# Perforin-1 (Prf1) in Mus musculus [P10820]

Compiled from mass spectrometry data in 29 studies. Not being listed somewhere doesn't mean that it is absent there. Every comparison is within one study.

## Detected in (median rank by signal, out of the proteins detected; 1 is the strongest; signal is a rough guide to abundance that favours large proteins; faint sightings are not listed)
* natural killer cells — no. 210 of 4600 (2 studies, 140 to 290)
* cytotoxic T cells — no. 950 of 6600 (5 studies, 420 to 1400)
* Th2 cells — no. 1500 of 7100 (1 study)
* T cells — no. 1700 of 7400 (1 study)
* activated T cells — no. 1300 of 2300 (1 study)
* CD8+ T cells — no. 2200 of 6500 (10 studies, middle half 700 to 3800)
* blood myeloid cells — no. 2500 of 6000 (1 study)
* T-cell blasts — no. 2600 of 4100 (1 study)
* activated splenocytes — no. 3000 of 5000 (1 study)
* γδT17 cells — no. 3500 of 6100 (1 study)
* lung — no. 6100 of 9700 (1 study)

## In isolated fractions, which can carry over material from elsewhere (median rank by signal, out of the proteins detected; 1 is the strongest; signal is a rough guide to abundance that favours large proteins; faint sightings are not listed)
* T-cell blasts, exosomes — no. 460 of 3500 (1 study)
* cytotoxic T cells, extracellular vesicles — no. 380 of 1500 (1 study)

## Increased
* CD3/CD28 activation for 24 h vs non-stimulated, empty vector [primary CD4+ T cells from mice transduced with an empty vector]: 8.5-fold (n=4)
* CD3/CD28 activation for 48 h vs non-stimulated, empty vector [primary CD4+ T cells from mice transduced with an empty vector]: 35-fold (n=4)
* Dot1l knockout vs wild type [mouse CD8 T cells activated and expanded in culture for 8 days]: 7.5-fold (n=4)
* SGC-0946 vs DMSO [mouse CD8 T cells activated and expanded in culture for 8 days]: 4-fold (n=4)
* CD3/CD28 stimulation for 48 h vs not stimulated, Foxk1 knockout [CD8+ T cells from wild-type mice]: 2.5-fold (n=4)
* hypoxia vs normoxia, wild type [murine T cells]: 3.1-fold (n=4)
* CKAP4 knockout vs wild type, both in hypoxia [murine T cells]: 2.4-fold (n=4)

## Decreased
* FOXK1 overexpression vs empty vector, both activated with CD3/CD28 for 48 h [primary CD4+ T cells from mice transduced with a Foxk1 vector vs primary CD4+ T cells from mice transduced with an empty vector]: 1.6-fold (n=4)
* CpG ODN 1668 vs vehicle control [CD8+ T cells from mouse spleen expanded ex vivo]: 5.8-fold (n=5)
* Tmed10 knockout vs non-targeting control sgRNA [anti-CD3-activated CD8 T cells from spleens of OT-I/Cas9 mice, expanded in culture]: 1.6-fold (n=6)
* Usp30 knockout vs wild type, IL-2 maintained [in vitro activated cytotoxic T lymphocytes from mouse, maintained in IL-2]: 2.3-fold (n=4)
* Usp30 knockout vs wild type, both restimulated with anti-CD3 for 4.5 h [in vitro activated cytotoxic T lymphocytes from mouse, maintained in IL-2]: 1.7-fold (n=4)
* cycloheximide vs none, during 4.5 h anti-CD3 restimulation, Usp30 knockout [in vitro activated cytotoxic T lymphocytes from mouse, maintained in IL-2]: 2.1-fold (n=4)
* Slc6a6 (TauT) knockout vs wild type [Lin-negative leukemia stem cells sorted from spleens of leukemic mice]: 3.4-fold (n=5)
* IRE1 knockout vs wild type [murine T cells]: 2.2-fold (n=3)

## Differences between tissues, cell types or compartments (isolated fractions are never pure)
* exosomes vs parental cell lysate [Mus musculus T-cell blasts]: 8.9-fold higher (n=3)
* exosomes vs parental cell lysate [Mus musculus T-cell blasts]: 38-fold higher (n=3)